Title: SUCLG1 – Succinate--CoA ligase, Equus caballus

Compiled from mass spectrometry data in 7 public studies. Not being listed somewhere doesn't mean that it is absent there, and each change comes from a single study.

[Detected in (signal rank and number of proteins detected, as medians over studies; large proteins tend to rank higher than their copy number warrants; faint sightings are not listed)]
* left atrium: no. 35 of 3100 (3 studies, 26 to 160)
* left ventricle: no. 82 of 3600 (2 studies, 27 to 140)
* right atrium: no. 110 of 3900 (2 studies, 30 to 180)
* right ventricle: no. 130 of 4600 (1 study)
* endometrium: no. 480 of 2000 (1 study)
* common digital extensor tendon: no. 740 of 3800 (1 study)
* superficial digital flexor tendon: no. 840 of 4600 (1 study)
* dental pulp: no. 410 of 880 (1 study)
* deep digital flexor tendon: no. 1000 of 3900 (1 study)
* myofibroblasts: no. 1600 of 3200 (1 study)